== G7NXA6 (NADH dehydrogenase [ubiquinone] iron-sulfur protein 2, mitochondrial), Macaca fascicularis ==

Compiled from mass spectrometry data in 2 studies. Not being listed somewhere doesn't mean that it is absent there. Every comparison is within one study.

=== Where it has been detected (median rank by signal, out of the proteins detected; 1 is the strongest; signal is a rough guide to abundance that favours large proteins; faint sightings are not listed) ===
- cerebral cortex	rank 340 of 5300 (1 study)
- spinal cord	rank 590 of 5200 (1 study)
- liver	rank 1300 of 4300 (1 study)